## Protein content of human NCI-H23 lung adenocarcinoma cells after 12 hours of DMSO vehicle (rows 1–282 of 2259)

NCI-H23 is a human lung adenocarcinoma cell line that carries the KRAS G12C mutation. These cells were the vehicle control in a study of DJX-A-KM, a small molecule built on the adagrasib (MRTX849) scaffold with an added acrylamide so that it degrades KRAS G12C rather than only inhibiting it. Whole cells were lysed in urea and digested, and proteins were measured by label-free data-independent acquisition.

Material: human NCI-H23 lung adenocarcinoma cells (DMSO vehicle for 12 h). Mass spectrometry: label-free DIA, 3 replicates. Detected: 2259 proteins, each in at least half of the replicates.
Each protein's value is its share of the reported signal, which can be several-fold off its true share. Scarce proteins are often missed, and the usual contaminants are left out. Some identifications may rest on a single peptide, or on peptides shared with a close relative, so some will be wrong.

1. ACTB/ACTG1, Actin, cytoplasmic 1  97000 ppm
2. H4C1, Histone H4  62000 ppm
3. EEF1A2, Elongation factor 1-alpha 2  46000 ppm
4. H2BC18/H2BC14/H2BC15/…, Histone H2B type 2-F  43000 ppm
5. H2AC20/H2AC6/H2AC25/…, Histone H2A type 2-C  32000 ppm
6. GAPDH, Glyceraldehyde-3-phosphate dehydrogenase  27000 ppm
7. S100A6, Protein S100-A6  16000 ppm
8. HSP90AB1/HSP90AA2P/HSP90AB2P/…, Heat shock protein HSP 90-beta  13000 ppm
9. LDHB/LDHC/LDHA/…, L-lactate dehydrogenase B chain  11000 ppm
10. H3-7/H3-5/H3C1/…, Histone H3-7  11000 ppm
11. TUBA4A/TUBA1A/TUBAL3/…, Tubulin alpha-4A chain  7900 ppm
12. VIM, Vimentin  7700 ppm
13. S100A11, Protein S100-A11  6900 ppm
14. LDHA, L-lactate dehydrogenase A chain  6700 ppm
15. PFN1, Profilin-1  6600 ppm
16. HSPA8/HSPA2, Heat shock cognate 71 kDa protein  6400 ppm
17. RPL22, Large ribosomal subunit protein eL22  6100 ppm
18. TPI1, Triosephosphate isomerase  6100 ppm
19. NCL, Nucleolin  5900 ppm
20. KRT18, Keratin, type I cytoskeletal 18  5900 ppm
21. HSPD1, 60 kDa heat shock protein, mitochondrial  5800 ppm
22. ENO1, Alpha-enolase  5400 ppm
23. ALDOC/ALDOA, Fructose-bisphosphate aldolase C  5200 ppm
24. HNRNPC, Heterogeneous nuclear ribonucleoproteins C1/C2  5200 ppm
25. TAGLN2, Transgelin-2  4100 ppm
26. ANXA5, Annexin A5  3700 ppm
27. PGK1, Phosphoglycerate kinase 1  3400 ppm
28. EEF2, Elongation factor 2  3400 ppm
29. NONO, Non-POU domain-containing octamer-binding protein  3100 ppm
30. RPL27, Large ribosomal subunit protein eL27  3100 ppm
31. PPIA, Peptidyl-prolyl cis-trans isomerase A  3000 ppm
32. H1-2/H1-3/H1-4, Histone H1.2  3000 ppm
33. HSPE1, 10 kDa heat shock protein, mitochondrial  2900 ppm
34. SLC25A6/SLC25A5/SLC25A31/…, ADP/ATP translocase 3  2900 ppm
35. CLIC1, Chloride intracellular channel protein 1  2800 ppm
36. RPS26P11/RPS26, Putative ribosomal protein eS26-like  2800 ppm
37. EEF1D, Elongation factor 1-delta  2800 ppm
38. RPS9, Small ribosomal subunit protein uS4  2700 ppm
39. RPL19, Large ribosomal subunit protein eL19  2600 ppm
40. RPS25, Small ribosomal subunit protein eS25  2600 ppm
41. NME1/NME2/NME2P1, Nucleoside diphosphate kinase A  2600 ppm
42. ANXA2/ANXA2P2, Annexin A2  2600 ppm
43. MIF, Macrophage migration inhibitory factor  2600 ppm
44. KRT8, Keratin, type II cytoskeletal 8  2500 ppm
45. HNRNPA2B1, Heterogeneous nuclear ribonucleoproteins A2/B1  2500 ppm
46. RPL29, Large ribosomal subunit protein eL29  2500 ppm
47. PKM, Pyruvate kinase PKM  2300 ppm
48. PTMA, Prothymosin alpha  2300 ppm
49. EIF4A1/EIF4A2, Eukaryotic initiation factor 4A-I  2300 ppm
50. RPL7, Large ribosomal subunit protein uL30  2200 ppm
51. TUBB/TUBB4A/TUBB4B, Tubulin beta chain  2200 ppm
52. PTGES3, Prostaglandin E synthase 3  2200 ppm
53. EEF1G, Elongation factor 1-gamma  2200 ppm
54. LMNA, Prelamin-A/C  2100 ppm
55. RPL31, Large ribosomal subunit protein eL31  2100 ppm
56. RPS13, Small ribosomal subunit protein uS15  2100 ppm
57. HSPA1A/HSPA1B/HSPA1L, Heat shock 70 kDa protein 1A  2100 ppm
58. RPL8, Large ribosomal subunit protein uL2  2100 ppm
59. RPL12, Large ribosomal subunit protein uL11  2000 ppm
60. RPS8, Small ribosomal subunit protein eS8  2000 ppm
61. RPS3, Small ribosomal subunit protein uS3  2000 ppm
62. HNRNPU, Heterogeneous nuclear ribonucleoprotein U  1900 ppm
63. RPL10A, Large ribosomal subunit protein uL1  1900 ppm
64. RPS15A, Small ribosomal subunit protein uS8  1900 ppm
65. RPL36AL/RPL36A, Ribosomal protein eL42-like  1900 ppm
66. RPS4Y2/RPS4Y1/RPS4X, Small ribosomal subunit protein eS4, Y isoform 2  1900 ppm
67. HSPA9, Stress-70 protein, mitochondrial  1900 ppm
68. PRDX1, Peroxiredoxin-1  1800 ppm
69. RPLP2, Large ribosomal subunit protein P2  1800 ppm
70. HSPA5, Endoplasmic reticulum chaperone BiP  1800 ppm
71. MT1E/MT1G/MT1X/…, Metallothionein-1E  1800 ppm
72. ATP5F1A, ATP synthase F(1) complex subunit alpha, mitochondrial  1800 ppm
73. CCT8, T-complex protein 1 subunit theta  1800 ppm
74. RPSA, Small ribosomal subunit protein uS2  1700 ppm
75. RPL30, Large ribosomal subunit protein eL30  1700 ppm
76. YWHAQ, 14-3-3 protein theta  1700 ppm
77. EEF1A1/EEF1A1P5, Elongation factor 1-alpha 1  1700 ppm
78. RAN, GTP-binding nuclear protein Ran  1700 ppm
79. RPL4, Large ribosomal subunit protein uL4  1600 ppm
80. PCBP1, Poly(rC)-binding protein 1  1600 ppm
81. HNRNPDL/HNRNPD, Heterogeneous nuclear ribonucleoprotein D-like  1500 ppm
82. VCP, Transitional endoplasmic reticulum ATPase  1500 ppm
83. PDIA6, Protein disulfide-isomerase A6  1500 ppm
84. NPM1, Nucleophosmin  1400 ppm
85. H1-5, Histone H1.5  1400 ppm
86. HNRNPA1, Heterogeneous nuclear ribonucleoprotein A1  1400 ppm
87. YWHAZ, 14-3-3 protein zeta/delta  1400 ppm
88. RPS14, Small ribosomal subunit protein uS11  1400 ppm
89. PARK7, Parkinson disease protein 7  1400 ppm
90. RPL13, Large ribosomal subunit protein eL13  1400 ppm
91. RPL18, Large ribosomal subunit protein eL18  1400 ppm
92. RPLP1, Large ribosomal subunit protein P1  1400 ppm
93. PHB1, Prohibitin 1  1400 ppm
94. TPM4, Tropomyosin alpha-4 chain  1300 ppm
95. PGAM1/PGAM2, Phosphoglycerate mutase 1  1300 ppm
96. DDX39B, Spliceosome RNA helicase DDX39B  1300 ppm
97. ATP5F1B, ATP synthase F(1) complex subunit beta, mitochondrial  1300 ppm
98. RPL14, Large ribosomal subunit protein eL14  1300 ppm
99. PRDX6, Peroxiredoxin-6  1300 ppm
100. HNRNPK, Heterogeneous nuclear ribonucleoprotein K  1300 ppm
101. MDH2, Malate dehydrogenase, mitochondrial  1300 ppm
102. RPS18, Small ribosomal subunit protein uS13  1200 ppm
103. GSTP1, Glutathione S-transferase P  1200 ppm
104. CLTC/CLTCL1, Clathrin heavy chain 1  1200 ppm
105. HSPB1, Heat shock protein beta-1  1200 ppm
106. FBL, rRNA 2'-O-methyltransferase fibrillarin  1200 ppm
107. RPS20, Small ribosomal subunit protein uS10  1200 ppm
108. RPL35, Large ribosomal subunit protein uL29  1200 ppm
109. CAPZA1, F-actin-capping protein subunit alpha-1  1200 ppm
110. RACK1, Small ribosomal subunit protein RACK1  1200 ppm
111. LGALS1, Galectin-1  1200 ppm
112. FLNA, Filamin-A  1200 ppm
113. SNRPN/SNRPB, Small nuclear ribonucleoprotein-associated protein N  1100 ppm
114. STMN1, Stathmin  1100 ppm
115. RPS5, Small ribosomal subunit protein uS7  1100 ppm
116. ANXA1, Annexin A1  1100 ppm
117. EIF6, Eukaryotic translation initiation factor 6  1100 ppm
118. EEF1B2, Elongation factor 1-beta  1100 ppm
119. FKBP4, Peptidyl-prolyl cis-trans isomerase FKBP4  1100 ppm
120. PA2G4, Proliferation-associated protein 2G4  1100 ppm
121. CCT4, T-complex protein 1 subunit delta  1100 ppm
122. LRPPRC, Leucine-rich PPR motif-containing protein, mitochondrial  1100 ppm
123. YWHAE, 14-3-3 protein epsilon  1000 ppm
124. CDC37, Hsp90 co-chaperone Cdc37  1000 ppm
125. RPL34, Large ribosomal subunit protein eL34  1000 ppm
126. APRT, Adenine phosphoribosyltransferase  1000 ppm
127. RAB10, Ras-related protein Rab-10  1000 ppm
128. HSP90B1, Endoplasmin  1000 ppm
129. RPL10L/RPL10, Ribosomal protein uL16-like  1000 ppm
130. MDH1, Malate dehydrogenase, cytoplasmic  1000 ppm
131. RPL11, Large ribosomal subunit protein uL5  1000 ppm
132. RPS11, Small ribosomal subunit protein uS17  990 ppm
133. RPL7A, Large ribosomal subunit protein eL8  990 ppm, seen in 2 of 3
134. RPL6, Large ribosomal subunit protein eL6  980 ppm
135. KHDRBS1/KHDRBS2, KH domain-containing, RNA-binding, signal transduction-associated protein 1  980 ppm
136. RPL27A, Large ribosomal subunit protein uL15  970 ppm
137. MYL6, Myosin light polypeptide 6  960 ppm
138. RUVBL2, RuvB-like 2  940 ppm
139. SUMO4/SUMO2/SUMO3, Small ubiquitin-related modifier 4  940 ppm
140. RPS7, Small ribosomal subunit protein eS7  940 ppm
141. CCT3, T-complex protein 1 subunit gamma  930 ppm
142. GART, Trifunctional purine biosynthetic protein adenosine-3  930 ppm
143. RPS6, Small ribosomal subunit protein eS6  910 ppm
144. HSP90AA4P/HSP90AA1, Putative heat shock protein HSP 90-alpha A4  910 ppm
145. SYNCRIP, Heterogeneous nuclear ribonucleoprotein Q  910 ppm
146. KPNA2, Importin subunit alpha-1  900 ppm
147. RPS23, Small ribosomal subunit protein uS12  900 ppm
148. CCT7, T-complex protein 1 subunit eta  900 ppm
149. NME2/NME2P1, Nucleoside diphosphate kinase B  890 ppm
150. SLIRP, SRA stem-loop-interacting RNA-binding protein, mitochondrial  890 ppm
151. ANP32A/ANP32CP, Acidic leucine-rich nuclear phosphoprotein 32 family member A  880 ppm
152. YWHAB, 14-3-3 protein beta/alpha  880 ppm
153. RPS27A/UBB/UBA52/…, Ubiquitin-ribosomal protein eS31 fusion protein  870 ppm
154. FAU, Ubiquitin-like FUBI-ribosomal protein eS30 fusion protein  860 ppm
155. CFL1/CFL2, Cofilin-1  860 ppm
156. LMNB1, Lamin-B1  860 ppm
157. GLO1, Lactoylglutathione lyase  860 ppm
158. HNRNPA0, Heterogeneous nuclear ribonucleoprotein A0  840 ppm
159. RPS2, Small ribosomal subunit protein uS5  840 ppm
160. MYH9, Myosin-9  840 ppm
161. KPNB1, Importin subunit beta-1  840 ppm
162. PCBP2, Poly(rC)-binding protein 2  830 ppm
163. RPS21, Small ribosomal subunit protein eS21  830 ppm
164. ATP1A1, Sodium/potassium-transporting ATPase subunit alpha-1  830 ppm
165. RPL24, Large ribosomal subunit protein eL24  830 ppm
166. DDX5, Probable ATP-dependent RNA helicase DDX5  830 ppm
167. TARS1/TARS3, Threonine--tRNA ligase 1, cytoplasmic  820 ppm
168. HSPA4, Heat shock 70 kDa protein 4  820 ppm
169. RPS16, Small ribosomal subunit protein uS9  820 ppm
170. NUDC, Nuclear migration protein nudC  820 ppm
171. AHCY, Adenosylhomocysteinase  810 ppm
172. EIF5AL1/EIF5A/EIF5A2, Eukaryotic translation initiation factor 5A-1-like  790 ppm
173. RPS3A, Small ribosomal subunit protein eS1  780 ppm
174. NAP1L1, Nucleosome assembly protein 1-like 1  780 ppm
175. SFPQ, Splicing factor, proline- and glutamine-rich  780 ppm
176. TUBB3/TUBB6, Tubulin beta-3 chain  770 ppm
177. RANBP1, Ran-specific GTPase-activating protein  770 ppm
178. HNRNPM, Heterogeneous nuclear ribonucleoprotein M  750 ppm
179. PPIB, Peptidyl-prolyl cis-trans isomerase B  750 ppm
180. UBA1, Ubiquitin-like modifier-activating enzyme 1  750 ppm
181. UCHL1, Ubiquitin carboxyl-terminal hydrolase isozyme L1  750 ppm
182. GARS1, Glycine--tRNA ligase  750 ppm
183. SRSF8/SRSF2, Serine/arginine-rich splicing factor 8  750 ppm
184. TPM3, Tropomyosin alpha-3 chain  750 ppm
185. ATIC, Bifunctional purine biosynthesis protein ATIC  750 ppm
186. DARS1, Aspartate--tRNA ligase, cytoplasmic  730 ppm
187. PABPC1/PABPC1L, Polyadenylate-binding protein 1  730 ppm
188. EIF4H, Eukaryotic translation initiation factor 4H  730 ppm
189. FUBP1, Far upstream element-binding protein 1  720 ppm
190. SNRPD2, Small nuclear ribonucleoprotein Sm D2  710 ppm
191. PSME1, Proteasome activator complex subunit 1  710 ppm
192. PHB2, Prohibitin-2  710 ppm
193. STIP1, Stress-induced-phosphoprotein 1  700 ppm
194. IMPDH2, Inosine-5'-monophosphate dehydrogenase 2  690 ppm
195. RPS12, Small ribosomal subunit protein eS12  690 ppm
196. EIF2S1, Eukaryotic translation initiation factor 2 subunit 1  690 ppm
197. SAR1A, Small COPII coat GTPase SAR1A  690 ppm
198. TUBB2B/TUBB2A/TUBB4B, Tubulin beta-2B chain  690 ppm
199. RUVBL1, RuvB-like 1  680 ppm
200. HNRNPH2/HNRNPF/HNRNPH1, Heterogeneous nuclear ribonucleoprotein H2  680 ppm
201. LMNB2, Lamin-B2  670 ppm
202. RPL15, Large ribosomal subunit protein eL15  660 ppm
203. CCT2, T-complex protein 1 subunit beta  650 ppm
204. TFRC, Transferrin receptor protein 1  650 ppm
205. TUFM, Elongation factor Tu, mitochondrial  650 ppm
206. ILF2, Interleukin enhancer-binding factor 2  650 ppm
207. ACTN4/ACTN1, Alpha-actinin-4  640 ppm
208. MTHFD1, C-1-tetrahydrofolate synthase, cytoplasmic  640 ppm
209. CALM3/CALM2/CALM1, Calmodulin-3  640 ppm
210. RPS27/RPS27L, Small ribosomal subunit protein eS27  640 ppm
211. TKT, Transketolase  640 ppm
212. RPL18A, Large ribosomal subunit protein eL20  630 ppm
213. EIF4B, Eukaryotic translation initiation factor 4B  630 ppm
214. NASP, Nuclear autoantigenic sperm protein  630 ppm
215. CAP2/CAP1, Adenylyl cyclase-associated protein 2  630 ppm
216. STOML2, Stomatin-like protein 2, mitochondrial  630 ppm
217. PSMA6, Proteasome subunit alpha type-6  620 ppm
218. MSN, Moesin  620 ppm
219. RBMX, RNA-binding motif protein, X chromosome  610 ppm
220. HSD17B10, 3-hydroxyacyl-CoA dehydrogenase type-2  610 ppm
221. RPL36, Large ribosomal subunit protein eL36  610 ppm
222. TPM1, Tropomyosin alpha-1 chain  600 ppm
223. ISYNA1, Inositol-3-phosphate synthase 1  600 ppm
224. PEBP1, Phosphatidylethanolamine-binding protein 1  600 ppm
225. PAFAH1B2, Platelet-activating factor acetylhydrolase IB subunit alpha2  600 ppm
226. KHSRP, Far upstream element-binding protein 2  600 ppm
227. MACROH2A1, Core histone macro-H2A.1  600 ppm
228. PSMA5, Proteasome subunit alpha type-5  600 ppm
229. DHX9, ATP-dependent RNA helicase A  600 ppm
230. RPS28, Small ribosomal subunit protein eS28  590 ppm
231. RPS19, Small ribosomal subunit protein eS19  590 ppm
232. LRRC59, Leucine-rich repeat-containing protein 59  590 ppm
233. GMPS, GMP synthase [glutamine-hydrolyzing]  590 ppm
234. SRSF3, Serine/arginine-rich splicing factor 3  590 ppm
235. RCC1, Regulator of chromosome condensation  580 ppm
236. DMKN, Dermokine  580 ppm
237. BUB3, Mitotic checkpoint protein BUB3  570 ppm
238. COTL1, Coactosin-like protein  570 ppm
239. TXNRD1, Thioredoxin reductase 1, cytoplasmic  570 ppm
240. PRPF19, Pre-mRNA-processing factor 19  570 ppm
241. SHMT2, Serine hydroxymethyltransferase, mitochondrial  570 ppm
242. ARPC4, Actin-related protein 2/3 complex subunit 4  570 ppm
243. EIF4A3, Eukaryotic initiation factor 4A-III  570 ppm
244. ELAVL1, ELAV-like protein 1  570 ppm
245. AK2, Adenylate kinase 2, mitochondrial  560 ppm
246. CTTN, Src substrate cortactin  560 ppm
247. WDR1, WD repeat-containing protein 1  560 ppm
248. IPO7, Importin-7  560 ppm
249. RECQL, ATP-dependent DNA helicase Q1  560 ppm
250. HNRNPL, Heterogeneous nuclear ribonucleoprotein L  550 ppm
251. EIF2S3, Eukaryotic translation initiation factor 2 subunit 3  550 ppm
252. U2AF1/U2AF1L4, Splicing factor U2AF 35 kDa subunit  550 ppm
253. GANAB, Neutral alpha-glucosidase AB  550 ppm
254. SUB1, Activated RNA polymerase II transcriptional coactivator p15  550 ppm
255. PRKDC, DNA-dependent protein kinase catalytic subunit  550 ppm
256. TPD52L2, Tumor protein D54  540 ppm
257. MATR3, Matrin-3  540 ppm
258. MYL12B/MYL12A/MYL9, Myosin regulatory light chain 12B  540 ppm
259. TXN, Thioredoxin  530 ppm
260. PSMB6, Proteasome subunit beta type-6  530 ppm
261. XRCC6, X-ray repair cross-complementing protein 6  520 ppm
262. UBE2NL/UBE2N, Putative ubiquitin-conjugating enzyme E2 N-like  520 ppm
263. ARPC5, Actin-related protein 2/3 complex subunit 5  520 ppm
264. SRSF6, Serine/arginine-rich splicing factor 6  520 ppm
265. PSMA1, Proteasome subunit alpha type-1  520 ppm
266. CLTA, Clathrin light chain A  520 ppm
267. MYBBP1A, Myb-binding protein 1A  520 ppm
268. NQO1, NAD(P)H dehydrogenase [quinone] 1  510 ppm
269. FSCN1, Fascin  510 ppm
270. RPL35A, Large ribosomal subunit protein eL33  500 ppm
271. PSMA4, Proteasome subunit alpha type-4  500 ppm
272. EIF3A, Eukaryotic translation initiation factor 3 subunit A  500 ppm
273. PSMA3, Proteasome subunit alpha type-3  500 ppm
274. RPL23, Large ribosomal subunit protein uL14  500 ppm
275. RPL5, Large ribosomal subunit protein uL18  500 ppm
276. CCT5, T-complex protein 1 subunit epsilon  500 ppm
277. ARPC5L, Actin-related protein 2/3 complex subunit 5-like protein  500 ppm
278. APEX1, DNA repair nuclease/redox regulator APEX1  500 ppm
279. DTYMK, Thymidylate kinase  500 ppm
280. EIF3CL/EIF3C, Eukaryotic translation initiation factor 3 subunit C-like protein  500 ppm
281. RALYL, RNA-binding Raly-like protein  500 ppm
282. VDAC2, Non-selective voltage-gated ion channel VDAC2  490 ppm

Cytoplasmic actin, core histones and translation elongation factors lead the list, followed by glycolytic enzymes such as GAPDH, lactate dehydrogenases, triosephosphate isomerase, enolase and phosphoglycerate kinase. The simple epithelial keratins KRT8 and KRT18 sit alongside vimentin, consistent with a carcinoma line that also expresses mesenchymal intermediate filaments.